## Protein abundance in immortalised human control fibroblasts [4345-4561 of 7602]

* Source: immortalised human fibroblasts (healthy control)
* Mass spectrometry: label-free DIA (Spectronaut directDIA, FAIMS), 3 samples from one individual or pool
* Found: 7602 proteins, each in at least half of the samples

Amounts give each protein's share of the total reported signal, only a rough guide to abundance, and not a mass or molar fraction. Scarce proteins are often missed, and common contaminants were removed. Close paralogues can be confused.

| rank | gene | share (ppm) |
| --- | --- | --- |
| 4345 | MYD88 | 13 |
| 4346 | MORC2 | 13 |
| 4347 | MT-CO1 | 13 |
| 4348 | RAB24 | 13 |
| 4349 | ATAD5 | 13 |
| 4350 | HAGH | 13 |
| 4351 | TAMM41 | 13 |
| 4352 | MRI1 | 13 |
| 4353 | STAMBP | 13 |
| 4354 | TMEM38B | 13 |
| 4355 | NCKIPSD | 13 |
| 4356 | TPMT | 13 |
| 4357 | PHACTR4 | 13 |
| 4358 | GRPEL2 | 13 |
| 4359 | S100A8 | 13 |
| 4360 | PNISR | 13 |
| 4361 | PARP12 | 13 |
| 4362 | SLC39A10 | 13 |
| 4363 | BUB1B | 13 |
| 4364 | SCYL2 | 13 |
| 4365 | PYCARD | 13 |
| 4366 | ERI3 | 13 |
| 4367 | SMG1 | 13 |
| 4368 | GALE | 13 |
| 4369 | TLE1 | 13 |
| 4370 | IL1RAP | 13 |
| 4371 | UBXN7 | 13 |
| 4372 | DLC1 | 12 |
| 4373 | CTDP1 | 12 |
| 4374 | CKAP2 | 12 |
| 4375 | TCF25 | 12 |
| 4376 | FAM136A | 12 |
| 4377 | FBXO7 | 12 |
| 4378 | CCZ1B/CCZ1 | 12 |
| 4379 | PRKD1 | 12 |
| 4380 | CREG1 | 12 |
| 4381 | BRCC3 | 12 |
| 4382 | STK38 | 12 |
| 4383 | POLR3B | 12 |
| 4384 | LONP2 | 12 |
| 4385 | TSPYL5 | 12 |
| 4386 | RGMB | 12 |
| 4387 | C6orf89 | 12 |
| 4388 | ARID5B | 12 |
| 4389 | FOCAD | 12 |
| 4390 | RNF214 | 12 |
| 4391 | ARIH1 | 12 |
| 4392 | VKORC1 | 12 |
| 4393 | PHF14 | 12 |
| 4394 | BTN3A3 | 12 |
| 4395 | GSPT2 | 12 |
| 4396 | SPTY2D1 | 12 |
| 4397 | DGCR8 | 12 |
| 4398 | RNF25 | 12 |
| 4399 | TMEM87B | 12 |
| 4400 | PPP4R2 | 12 |
| 4401 | NR3C1 | 12 |
| 4402 | CDC123 | 12 |
| 4403 | CWC25 | 12 |
| 4404 | CLDND1 | 12 |
| 4405 | SLC25A15 | 12 |
| 4406 | APRT | 12 |
| 4407 | VEZT | 12 |
| 4408 | VPS26B | 12 |
| 4409 | NAXE | 12 |
| 4410 | CHUK | 12 |
| 4411 | SGF29 | 12 |
| 4412 | C19orf47 | 12 |
| 4413 | CTIF | 12 |
| 4414 | SMURF2 | 12 |
| 4415 | GPAT4 | 12 |
| 4416 | LENG8 | 12 |
| 4417 | DIAPH2 | 12 |
| 4418 | BOD1 | 12 |
| 4419 | DNTTIP1 | 12 |
| 4420 | CHD1L | 12 |
| 4421 | ARHGAP10 | 12 |
| 4422 | DCAF1 | 12 |
| 4423 | IRF9 | 12 |
| 4424 | ANAPC4 | 12 |
| 4425 | BRPF3 | 12 |
| 4426 | NDE1 | 12 |
| 4427 | HLA-H | 12 |
| 4428 | CHSY1 | 12 |
| 4429 | PCCB | 12 |
| 4430 | CC2D1B | 12 |
| 4431 | PINX1 | 12 |
| 4432 | INPP5A | 12 |
| 4433 | UBQLN2 | 12 |
| 4434 | SLC16A2 | 12 |
| 4435 | CNOT6L | 12 |
| 4436 | OLFML3 | 12 |
| 4437 | GNE | 12 |
| 4438 | ARAP1 | 12 |
| 4439 | ATP8B1 | 12 |
| 4440 | SAMD9 | 12 |
| 4441 | ZNF428 | 12 |
| 4442 | AMY2A | 12 |
| 4443 | GPC6 | 12 |
| 4444 | CEP55 | 12 |
| 4445 | CCDC9 | 12 |
| 4446 | IRF3 | 12 |
| 4447 | AACS | 12 |
| 4448 | IRF2BP1 | 12 |
| 4449 | ISCU | 12 |
| 4450 | BIRC6 | 12 |
| 4451 | ORC1 | 12 |
| 4452 | GPALPP1 | 12 |
| 4453 | OSGEPL1 | 12 |
| 4454 | CCNC | 12 |
| 4455 | LYPLA2 | 12 |
| 4456 | PSPH | 12 |
| 4457 | DCBLD1 | 12 |
| 4458 | TRPM4 | 12 |
| 4459 | TENM3 | 12 |
| 4460 | PDLIM2 | 12 |
| 4461 | DNPEP | 12 |
| 4462 | UBTD2 | 12 |
| 4463 | TP53I3 | 12 |
| 4464 | GMDS | 12 |
| 4465 | BARD1 | 12 |
| 4466 | TCEAL3 | 12 |
| 4467 | RNF126 | 12 |
| 4468 | COQ5 | 12 |
| 4469 | DNAJC17 | 12 |
| 4470 | METTL13 | 12 |
| 4471 | SLC25A40 | 12 |
| 4472 | PKMYT1 | 12 |
| 4473 | GDE1 | 12 |
| 4474 | YRDC | 12 |
| 4475 | SLC9A6 | 12 |
| 4476 | YEATS2 | 12 |
| 4477 | BAG5 | 12 |
| 4478 | SLU7 | 12 |
| 4479 | SPDL1 | 12 |
| 4480 | DR1 | 12 |
| 4481 | DDRGK1 | 12 |
| 4482 | RAPH1 | 12 |
| 4483 | RABEP1 | 12 |
| 4484 | RPP40 | 12 |
| 4485 | AGPAT5 | 12 |
| 4486 | PTGFRN | 12 |
| 4487 | SGMS1 | 12 |
| 4488 | CWC27 | 12 |
| 4489 | RELCH | 12 |
| 4490 | TAF1A | 12 |
| 4491 | DNM1 | 12 |
| 4492 | NHERF2 | 12 |
| 4493 | CCNY | 12 |
| 4494 | DOCK11 | 12 |
| 4495 | RAB3D | 12 |
| 4496 | RICTOR | 12 |
| 4497 | CHIC2 | 12 |
| 4498 | STX16 | 12 |
| 4499 | ATF6 | 12 |
| 4500 | NEDD1 | 12 |
| 4501 | PRPF18 | 12 |
| 4502 | FANCD2 | 12 |
| 4503 | TRIR | 12 |
| 4504 | RASSF8 | 12 |
| 4505 | KGD4 | 12 |
| 4506 | FAM120C | 12 |
| 4507 | PACC1 | 12 |
| 4508 | PAM | 12 |
| 4509 | TMEM167B | 12 |
| 4510 | MAP3K7 | 12 |
| 4511 | PCNT | 12 |
| 4512 | PDCD1LG2 | 12 |
| 4513 | CADM4 | 12 |
| 4514 | TMEM131 | 12 |
| 4515 | UQCC3 | 12 |
| 4516 | CNOT7 | 12 |
| 4517 | SIPA1L3 | 11 |
| 4518 | CHM | 11 |
| 4519 | LTN1 | 11 |
| 4520 | PTPRA | 11 |
| 4521 | DSN1 | 11 |
| 4522 | DNAJB2 | 11 |
| 4523 | CAMK1 | 11 |
| 4524 | ADO | 11 |
| 4525 | TIMM10B | 11 |
| 4526 | MGAT5 | 11 |
| 4527 | ABR | 11 |
| 4528 | SNX33 | 11 |
| 4529 | TSPAN14 | 11 |
| 4530 | RASSF1 | 11 |
| 4531 | PIP4P1 | 11 |
| 4532 | NT5DC1 | 11 |
| 4533 | EEFSEC | 11 |
| 4534 | EMSY | 11 |
| 4535 | WWP2 | 11 |
| 4536 | NAA40 | 11 |
| 4537 | URM1 | 11 |
| 4538 | LRP10 | 11 |
| 4539 | MAP3K20 | 11 |
| 4540 | MICAL3 | 11 |
| 4541 | CTPS2 | 11 |
| 4542 | USP16 | 11 |
| 4543 | CCNYL1 | 11 |
| 4544 | CHD8 | 11 |
| 4545 | OTUD4 | 11 |
| 4546 | MAGI1 | 11 |
| 4547 | TP53RK | 11 |
| 4548 | DNMBP | 11 |
| 4549 | ASMTL | 11 |
| 4550 | RNF181 | 11 |
| 4551 | RAP2C | 11 |
| 4552 | ACADS | 11 |
| 4553 | SERPINB9 | 11 |
| 4554 | TM7SF3 | 11 |
| 4555 | ARMC6 | 11 |
| 4556 | PHF19 | 11 |
| 4557 | MYEF2 | 11 |
| 4558 | AKAP11 | 11 |
| 4559 | ZDHHC3 | 11 |
| 4560 | TTC9C | 11 |
| 4561 | ATG13 | 11 |